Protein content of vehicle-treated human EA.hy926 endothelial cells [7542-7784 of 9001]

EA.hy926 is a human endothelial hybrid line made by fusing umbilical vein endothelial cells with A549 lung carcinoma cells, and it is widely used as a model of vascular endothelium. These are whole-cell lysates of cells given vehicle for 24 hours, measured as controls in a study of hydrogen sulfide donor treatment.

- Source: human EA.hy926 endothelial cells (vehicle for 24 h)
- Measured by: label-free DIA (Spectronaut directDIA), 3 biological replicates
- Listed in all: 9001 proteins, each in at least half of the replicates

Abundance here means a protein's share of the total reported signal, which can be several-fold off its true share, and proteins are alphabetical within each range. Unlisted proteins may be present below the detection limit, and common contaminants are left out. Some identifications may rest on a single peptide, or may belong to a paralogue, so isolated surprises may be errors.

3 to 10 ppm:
Testicular tissue protein Li 102 (A0A140VJM6); Alpha/beta hydrolase domain-containing protein 17A (ABHD17A) [Q96GS6]; Alpha/beta hydrolase domain-containing protein 17B (ABHD17B) [Q5VST6]; Aminoacylase-1 (ACY1) [Q03154]; Disintegrin and metalloproteinase domain-containing protein 19 (ADAM19) [Q9H013]; Uncharacterized aarF domain-containing protein kinase 5 (ADCK5) [Q3MIX3]; Adenylate cyclase type 6 (ADCY6) [O43306]; Cytosolic 10-formyltetrahydrofolate dehydrogenase (ALDH1L1) [O75891]; Succinate-semialdehyde dehydrogenase, mitochondrial (ALDH5A1) [P51649]; Angiomotin-like protein 1 (AMOTL1) [Q8IY63]; Ankyrin repeat and IBR domain-containing protein 1 (ANKIB1) [Q9P2G1]; AP-1 complex-associated regulatory protein (AP1AR) [Q63HQ0]; Rho guanine nucleotide exchange factor 3 (ARHGEF3) [Q9NR81]; Armadillo repeat-containing protein 5 (ARMC5) [Q96C12]; Asparagine synthetase domain-containing protein 1 (ASNSD1) [Q9NWL6]; Polycomb group protein ASXL1 (ASXL1) [Q8IXJ9]; Ubiquitin-like protein ATG12 (ATG12) [O94817]; Phospholipid-transporting ATPase IH (ATP11A) [P98196]; cDNA FLJ16452 fis, clone BRAWH3002467, highly similar to RAB GDP DISSOCIATION INHIBITOR BETA (B3KVE3).
cDNA FLJ54716, highly similar to Target of Myb protein 1 (B4DJ44); cDNA FLJ56594, highly similar to Interleukin-13 receptor alpha-1 chain (B4DLE0); cDNA FLJ51601, highly similar to Interferon-induced guanylate-binding protein 1 (B4E1L5); Inactive rhomboid protein (B7Z8H4); Protein PTHB1 (BBS9) [Q3SYG4]; BRD4-interacting chromatin-remodeling complex-associated protein (BICRA) [Q9NZM4]; BCL2/adenovirus E1B 19 kDa protein-interacting protein 3 (BNIP3) [Q12983]; Bcl-2-related ovarian killer protein (BOK) [Q9UMX3]; Uncharacterized protein C14orf93 (C14orf93) [Q9H972]; Uncharacterized protein C1orf50 (C1orf50) [Q9BV19]; Phospholipid transfer protein C2CD2L (C2CD2L) [O14523]; UPF0462 protein C4orf33 (C4orf33) [Q8N1A6]; Caspase recruitment domain-containing protein 11 (CARD11) [Q9BXL7]; Cerebral cavernous malformations 2 protein-like (CCM2L) [Q9NUG4]; Cyclin-I (CCNI) [Q14094]; Cell division control protein 6 homolog (CDC6) [Q99741]; Cell division cycle 7-related protein kinase (CDC7) [O00311]; Cyclin-dependent kinase inhibitor 1B (CDKN1B) [P46527]; Cyclin-dependent kinase inhibitor 3 (CDKN3) [Q16667].
Centrosomal protein of 63 kDa (CEP63) [Q96MT8]; Centrosomal protein of 78 kDa (CEP78) [Q5JTW2]; Ceramide synthase 2 (CERS2) [Q96G23]; Cilia- and flagella-associated protein 36 (CFAP36) [B5MCA1]; Cilia- and flagella-associated protein 410 (CFAP410) [O43822]; Carbohydrate sulfotransferase 11 (CHST11) [Q9NPF2]; Carbohydrate sulfotransferase 12 (CHST12) [Q9NRB3]; CBY1-interacting BAR domain-containing protein 1 (CIBAR1) [A1XBS5]; Collagen type XIII alpha 1 chain (COL13A1) [A0A2R8YGI3]; Coordinator of PRMT5 and differentiation stimulator (COPRS) [Q9NQ92]; Cellular retinoic acid-binding protein 2 (CRABP2) [P29373]; Capping protein-inhibiting regulator of actin dynamics (CRACD) [Q6ZU35]; Cysteine-rich secretory protein LCCL domain-containing 2 (CRISPLD2) [Q9H0B8]; Rootletin (CROCC) [Q5TZA2]; Cytochrome P450 2U1 (CYP2U1) [Q7Z449]; Cell cycle regulator of non-homologous end joining (CYREN) [Q9BWK5]; cDNA FLJ76655, highly similar to Homo sapiens tripartite motif-containing 22, mRNA (D3DQT0); DDB1- and CUL4-associated factor 15 (DCAF15) [Q66K64]; Diacylglycerol kinase epsilon (DGKE) [P52429].
Semaphorin-4B (DKFZp686A04130) [Q7Z3N1]; Dystrophia myotonica WD repeat-containing protein (DMWD) [Q09019]; Decapping and exoribonuclease protein (DXO) [O77932]; Probable RNA-binding protein EIF1AD (EIF1AD) [Q8N9N8]; Ectonucleoside triphosphate diphosphohydrolase 4 (ENTPD4) [Q9Y227]; N-acetyltransferase ESCO2 (ESCO2) [Q56NI9]; Fanconi anemia core complex-associated protein 20 (FAAP20) [Q6NZ36]; Fanconi anemia core complex-associated protein 24 (FAAP24) [Q9BTP7]; Protein FAM204A (FAM204A) [Q9H8W3]; Fanconi anemia group A protein (FANCA) [O15360]; Fanconi anemia group F protein (FANCF) [Q9NPI8]; Fanconi anemia group M protein (FANCM) [Q8IYD8]; F-box only protein 33 (FBXO33) [Q7Z6M2]; FYVE, RhoGEF and PH domain-containing protein 1 (FGD1) [P98174]; FYVE, RhoGEF and PH domain-containing protein 6 (FGD6) [Q6ZV73]; Fidgetin (FIGN) [Q5HY92]; Vascular endothelial growth factor receptor 1 (FLT1) [P17948]; Folliculin-interacting protein 1 (FNIP1) [Q8TF40]; Alpha-(1,3)-fucosyltransferase 4 (FUT4) [P22083].
GRB2-associated-binding protein 1 (GAB1) [Q13480]; Transcription factor GATA-6 (GATA6) [Q92908]; Gem-associated protein 8 (GEMIN8) [Q9NWZ8]; Glutathione hydrolase 1 proenzyme (GGT1) [P19440]; GEM-interacting protein (GMIP) [Q9P107]; N-acetylglucosamine-1-phosphotransferase subunit gamma (GNPTG) [Q9UJJ9]; Integral membrane protein GPR180 (GPR180) [Q86V85]; Hepatitis A virus cellular receptor 1 (HAVCR1) [Q96D42]; Probable E3 ubiquitin-protein ligase HERC3 (HERC3) [Q15034]; Protein Hook homolog 2 (HOOK2) [Q96ED9]; HPS1 biogenesis of lysosomal organelles complex 3 subunit 1 (HPS1) [A0A8V8TMQ9]; BLOC-2 complex member HPS5 (HPS5) [Q9UPZ3]; Immediate early response gene 5 protein (IER5) [Q5VY09]; Intraflagellar transport protein 43 homolog (IFT43) [Q96FT9]; Intraflagellar transport protein 70B (IFT70B) [Q8N4P2]; Integrator complex subunit 15 (INTS15) [Q96N11]; IQ calmodulin-binding motif-containing protein 1 (IQCB1) [Q15051]; Ras GTPase-activating-like protein IQGAP2 (IQGAP2) [Q13576]; GAPDH (K4EN11).
BTB/POZ domain-containing protein KCTD21 (KCTD21) [Q4G0X4]; Bifunctional peptidase and arginyl-hydroxylase JMJD5 (KDM8) [Q8N371]; Kinesin-like protein KIF13A (KIF13A) [Q9H1H9]; La ribonucleoprotein 1B (LARP1B) [A0A3B3ISF0]; LETM1 domain-containing protein LETM2, mitochondrial (LETM2) [Q2VYF4]; Protein LRATD1 (LRATD1) [Q96KN4]; Leucine-rich repeat-containing protein 49 (LRRC49) [Q8IUZ0]; Lymphotoxin beta receptor (LTBR) [F5H2E7]; Leucine-zipper-like transcriptional regulator 1 (LZTR1) [Q8N653]; Transcription factor MafK (MAFK) [O60675]; Membrane-associated guanylate kinase, WW and PDZ domain-containing protein 3 (MAGI3) [Q5TCQ9]; Microtubule-associated protein 2 (MAP2) [P11137]; Mitogen-activated protein kinase 12 (MAPK12) [P53778]; MAPK-interacting and spindle-stabilizing protein-like (MAPK1IP1L) [Q8NDC0]; Target of rapamycin complex 2 subunit MAPKAP1 (MAPKAP1) [Q9BPZ7]; Microtubule-associated protein (MAPT) [A0A7I2PLE3]; Mitochondrial calcium uniporter regulator 1 (MCUR1) [Q96AQ8]; Maternal embryonic leucine zipper kinase (MELK) [Q14680]; Melanotransferrin (MELTF) [P08582].
RNA-binding protein MEX3B (MEX3B) [Q6ZN04]; Monoglyceride lipase (MGLL) [Q99685]; Protein AF-17 (MLLT6) [P55198]; Molybdenum cofactor biosynthesis protein 1 (MOCS1) [Q9NZB8]; Vacuolar fusion protein MON1 homolog A (MON1A) [Q86VX9]; Large ribosomal subunit protein uL30m (MRPL30) [Q8TCC3]; Transcription termination factor 1, mitochondrial (MTERF1) [Q99551]; Methionyl-tRNA formyltransferase, mitochondrial (MTFMT) [Q96DP5]; Mitochondrial fission regulator 1 (MTFR1) [Q15390]; Peptide chain release factor 1, mitochondrial (MTRF1) [O75570]; Arylamine N-acetyltransferase 1 (NAT1) [P18440]; NADPH-dependent diflavin oxidoreductase 1 (NDOR1) [Q9UHB4]; NLR family pyrin domain containing 2 (NLRP2) [K7EPE6]; Nephrocystin-4 (NPHP4) [O75161]; Nuclear receptor subfamily 1 group D member 2 (NR1D2) [Q14995]; Nuclear receptor 2C2-associated protein (NR2C2AP) [Q86WQ0]; NTF2-related export protein 2 (NXT2) [Q9NPJ8]; Obscurin-like protein 1 (OBSL1) [O75147]; Platelet-activating factor acetylhydrolase 2, cytoplasmic (PAFAH2) [Q99487].
Pappalysin-1 (PAPPA) [Q13219]; Pre-B-cell leukemia transcription factor 3 (PBX3) [P40426]; Polycomb group RING finger protein 1 (PCGF1) [Q9BSM1]; Platelet-derived growth factor D (PDGFD) [Q9GZP0]; Pleckstrin homology-like domain family A member 3 (PHLDA3) [Q9Y5J5]; phosphatidylinositol N-acetylglucosaminyltransferase (PIGA) [A0A2K4Z9P8]; 85/88 kDa calcium-independent phospholipase A2 (PLA2G6) [O60733]; POC1 centriolar protein homolog B (POC1B) [Q8TC44]; Centrosomal protein POC5 (POC5) [Q8NA72]; DNA polymerase lambda (POLL) [Q9UGP5]; DNA polymerase theta (POLQ) [O75417]; Periostin (POSTN) [Q15063]; Protoporphyrinogen oxidase (PPOX) [P50336]; Protein phosphatase 1 regulatory subunit 37 (PPP1R37) [O75864]; Serine/threonine-protein phosphatase 2A regulatory subunit B'' subunit gamma (PPP2R3C) [Q969Q6]; Protease-associated domain-containing protein 1 (PRADC1) [Q9BSG0]; Melanoma antigen preferentially expressed in tumors (PRAME) [P78395]; PR domain zinc finger protein 15 (PRDM15) [P57071]; DNA-directed primase/polymerase protein (PRIMPOL) [Q96LW4].
5'-AMP-activated protein kinase subunit beta-2 (PRKAB2) [O43741]; Exopolyphosphatase PRUNE1 (PRUNE1) [Q86TP1]; Prostaglandin G/H synthase 2 (PTGS2) [P35354]; 2-phosphoxylose phosphatase 1 (PXYLP1) [Q8TE99]; RING-type E3 ubiquitin transferase (Q4R1Q4); purine-nucleoside phosphorylase (Q9P1G4); Polio virus related protein 2, alpha isoform (Q9UEI6); R3H and coiled-coil domain-containing protein 1 (R3HCC1) [Q9Y3T6]; Coiled-coil domain-containing protein R3HCC1L (R3HCC1L) [Q7Z5L2]; Ras-related protein Rab-43 (RAB43) [Q86YS6]; Prenylated Rab acceptor protein 1 (RABAC1) [Q9UI14]; DNA repair and recombination protein RAD54B (RAD54B) [Q9Y620]; Ras association domain-containing protein 3 (RASSF3) [Q86WH2]; Ribonucleoprotein PTB-binding 2 (RAVER2) [Q9HCJ3]; Calcipressin-1 (RCAN1) [P53805]; DNA-binding protein RFXANK (RFXANK) [O14593]; RANBP2-like and GRIP domain-containing protein 8 (RGPD8) [O14715]; Regulator of G protein signaling 7 (RGS7) [A0A8I5KRS1]; Rho-related GTP-binding protein RhoB (RHOB) [P62745].
E3 ubiquitin-protein ligase RNF135 (RNF135) [Q8IUD6]; E3 ubiquitin-protein ligase RNF139 (RNF139) [Q8WU17]; E3 ubiquitin-protein ligase RNF168 (RNF168) [Q8IYW5]; E3 ubiquitin-protein ligase RNF26 (RNF26) [Q9BY78]; RP1 axonemal microtubule associated (RP1) [A0A1B0GTV9]; Large ribosomal subunit protein eL37 (RPL37) [P61927]; RUN domain-containing protein 1 (RUNDC1) [Q96C34]; AP-4 complex accessory subunit RUSC1 (RUSC1) [Q9BVN2]; Protein transport protein Sec16B (SEC16B) [Q96JE7]; Sentrin-specific protease 2 (SENP2) [Q9HC62]; Histone-lysine N-methyltransferase SETD1B (SETD1B) [Q9UPS6]; Serine/threonine-protein kinase Sgk3 (SGK3) [Q96BR1]; Apoptosis regulatory protein Siva (SIVA1) [O15304]; Zinc transporter 6 (SLC30A6) [Q6NXT4]; Small integral membrane protein 7 (SMIM7) [Q9BQ49]; Sphingomyelin phosphodiesterase 2 (SMPD2) [O60906]; Acid sphingomyelinase-like phosphodiesterase 3b (SMPDL3B) [Q92485]; Sorting nexin 14 (SNX14) [A0A804HI30]; Sorting nexin-24 (SNX24) [Q9Y343].
Signal peptide peptidase-like 3 (SPPL3) [Q8TCT6]; SPRY domain-containing protein 7 (SPRYD7) [Q5W111]; Alpha-N-acetyl-neuraminyl-2,3-beta-galactosyl-1,3-N-acetyl-galactosaminide alpha-2,6-sialyltransferase (ST6GALNAC4) [Q9H4F1]; Syntaxin-17 (STX17) [P56962]; SUN domain-containing ossification factor (SUCO) [Q9UBS9]; Transcription factor SPT20 homolog (SUPT20H) [Q8NEM7]; TATA box-binding protein-associated factor RNA polymerase I subunit C (TAF1C) [Q15572]; Transmembrane anterior posterior transformation protein 1 homolog (TAPT1) [Q6NXT6]; TBC1 domain family member 8 (TBC1D8) [O95759]; F-box-like/WD repeat-containing protein TBL1Y (TBL1Y) [Q9BQ87]; T-box transcription factor TBX18 (TBX18) [O95935]; T-complex protein 11-like protein 2 (TCP11L2) [Q8N4U5]; Tectonin beta-propeller repeat-containing protein 1 (TECPR1) [Q7Z6L1]; Teneurin-1 (TENM1) [Q9UKZ4]; Toll like receptor 5 (TLR5) [A0A2R8Y4Q2]; Transmembrane and coiled-coil domain-containing protein 4 (TMCO4) [Q5TGY1]; Transmembrane protein 11, mitochondrial (TMEM11) [P17152]; Transmembrane protein 135 (TMEM135) [Q86UB9]; Transmembrane protein 161B (TMEM161B) [Q8NDZ6].
Transmembrane protein 208 (TMEM208) [Q9BTX3]; Insulin-like growth factor-binding protein 3 receptor (TMEM219) [Q86XT9]; Transmembrane protein 242 (TMEM242) [Q9NWH2]; Trinucleotide repeat-containing gene 6C protein (TNRC6C) [Q9HCJ0]; E3 ubiquitin-protein ligase Topors (TOPORS) [Q9NS56]; Tastin (TROAP) [Q12815]; Testis-specific Y-encoded-like protein 2 (TSPYL2) [Q9H2G4]; Thiosulfate sulfurtransferase/rhodanese-like domain-containing protein 2 (TSTD2) [Q5T7W7]; Tubulin delta chain (TUBD1) [Q9UJT1]; Tumor suppressor candidate gene 1 protein (TUSC1) [Q2TAM9]; Thioredoxin-like protein 4B (TXNL4B) [Q9NX01]; Ubiquitin-conjugating enzyme E2 E2 (UBE2E2) [Q96LR5]; Ubiquitin-like protein 3 (UBL3) [O95164]; Ubiquitin carboxyl-terminal hydrolase 20 (USP20) [Q9Y2K6]; Vacuolar protein sorting-associated protein 72 homolog (VPS72) [Q15906]; WD repeat-containing protein 19 (WDR19) [Q8NEZ3]; WD repeat-containing protein 62 (WDR62) [O43379]; WD repeat-containing protein 76 (WDR76) [Q9H967]; WD repeat domain-containing protein 83 (WDR83) [Q9BRX9].
Zinc finger and BTB domain-containing protein 20 (ZBTB20) [Q9HC78]; Zinc finger and BTB domain-containing protein 9 (ZBTB9) [Q96C00]; Zinc finger CCCH domain-containing protein 10 (ZC3H10) [Q96K80]; Zinc finger CCCH domain-containing protein 3 (ZC3H3) [Q8IXZ2]; Zinc finger C4H2 domain-containing protein (ZC4H2) [Q9NQZ6]; AN1-type zinc finger protein 5 (ZFAND5) [O76080]; Zinc finger homeobox protein 3 (ZFHX3) [Q15911]; Zinc finger protein with KRAB and SCAN domains 1 (ZKSCAN1) [P17029]; Zinc finger protein 276 (ZNF276) [Q8N554]; Zinc finger protein 330 (ZNF330) [Q9Y3S2]; Zinc finger protein 337 (ZNF337) [Q9Y3M9]; Zinc finger protein 385A (ZNF385A) [Q96PM9]; E3 SUMO-protein ligase ZNF451 (ZNF451) [Q9Y4E5]; Zinc finger protein 780A (ZNF780A) [O75290]; Zinc finger and SCAN domain-containing protein 26 (ZSCAN26) [Q16670].